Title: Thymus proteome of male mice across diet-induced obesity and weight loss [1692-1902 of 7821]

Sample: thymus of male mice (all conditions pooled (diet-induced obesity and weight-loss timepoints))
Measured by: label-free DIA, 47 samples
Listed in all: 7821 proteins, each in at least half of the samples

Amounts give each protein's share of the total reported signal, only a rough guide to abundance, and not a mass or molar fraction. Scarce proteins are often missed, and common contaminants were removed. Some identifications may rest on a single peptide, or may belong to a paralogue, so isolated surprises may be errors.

gene name	amount (ppm)
Csnk1a1	69
Pfdn6	69
Rasal3	69
Mtch1	69
Nrf1	69
Cavin2	68
Pds5a	68
Ndufa5	68
Dync1i2	68
Dpf2	68
Ehmt1	68
Sec13	68
Pacsin2	68
Dr1	68
Ppp3cb	68
Prkd2	68
Srrm2	68
Inpp5d	68
Dnajb1	68
Myo18a	68
Abcf2	67
Sart1	67
Mndal	67
Pgp	67
Nrdc	67
Tapbpl	67
Hsd17b11	67
Fam98b	67
Cox7c	67
Pafah1b2	67
Cpsf1	67
Dhdh	67
Stk26	67
Naa50	67
Wipf1	67
Tyms	67
Tmem109	67
Dnajc8	67
Tpd52	67
Wbp11	67
Gna11	66
Was	66
Eif4a2	66
Agk	66
Hspa14	66
Rnaset2a/Rnaset2b	66
Jup	66
Nit2	66
Aprt	66
Cstf2	66
Epb41	66
Pfkm	66
Cdkn1b	66
Tram1	66
Acot9	66
Nudt16	66
Cttn	66
Nploc4	66
Cpsf3	66
Fn1	66
Asl	66
Gmpr	65
Fdps	65
Ppp2r5c	65
Prim2	65
Ccl21a/Ccl21b/Ccl21c	65
Cbx5	65
Cbfb	65
Prpsap1	65
Mt-Cyb	65
Pml	65
Nutf2	65
Srsf9	65
Ebp	65
Mgst3	65
Nudt3	65
Paip2b/Paip2	65
Mtx1	65
Myh4	65
Rer1	65
Nup98	65
Igkv6-17	65
Zc3h11a	65
Ap1g2	64
Ppp1r7	64
Smarcd2	64
Tmem97	64
Nmral1	64
Ctbp2	64
Surf4	64
Carhsp1	64
Sap18	64
Gna13	64
Strn	64
Abcd3	64
Gfus	64
Mrto4	64
Ufc1	64
Babam1	64
P01631	64
Ppp2r2a	64
Sumo2	64
Ndufa8	64
Icam2	64
Arhgef6	63
Hspa4l	63
Tomm70	63
Man2a1	63
Rab27a	63
Chdh	63
Ahcyl2	63
Kpna1	63
Ehd1	63
Mta3	63
Eci2	63
Eif3m	63
Letmd1	63
Hpf1	63
Mecp2	63
Tax1bp3	63
Map2k1	63
Ranbp2	63
Acta2	63
Cstf3	63
Elf1	63
Lamb1	63
Vps25	63
Drg2	63
Xrcc5	63
Dpy30	63
Pitrm1	63
Fer	62
Rbms2	62
Casp6	62
Lamtor1	62
Ube2q1	62
Apbb1ip	62
Trp53i11	62
Sec23ip	62
Cand2	62
Prkcd	62
Ilvbl	62
Gda	62
Hmgn5	62
Acsf2	61
Raver1	61
Ubqln2	61
Ptrh2	61
Sptb	61
Pfdn1	61
Iars2	61
Ppp1r12a	61
Ppp2r5a	61
Nedd4	61
Rps6ka1	61
Cbr3	61
Rragc	61
Q6PIU9	61
Xrn2	61
Cox6a1	61
Prpf38a	61
Mfap5	61
Esyt2	61
Impa2	60
Zmpste24	60
Ecpas	60
Atl3	60
Mgll	60
Ykt6	60
Runx1	60
Gabpa	60
Slc44a2	60
Prrc2c	60
Eif3k	60
Isoc2a	60
Chd1	60
Atrx	60
Aldh7a1	60
Ube3a	60
Dctn3	60
Ckap5	60
Gm2a	60
Rfc2	60
Ddah2	60
Xpo7	60
Arpc1a	60
Mcpt3	60
Hsd17b8	60
Krr1	60
Pitpnb	60
Copg2	60
Abca17	60
Lamc1	60
Ubxn1	59
Nop2	59
Polr2b	59
Hdlbp	59
Serpina1e	59
Snap91	59
Cav1	59
P01644	59
Rida	59
Manf	59
Tbcb	59
Scfd1	59
Rap2c	59
Prkaa1	59
Rab8b	59
Stat5a	59
Pspc1	59
Tmx3	59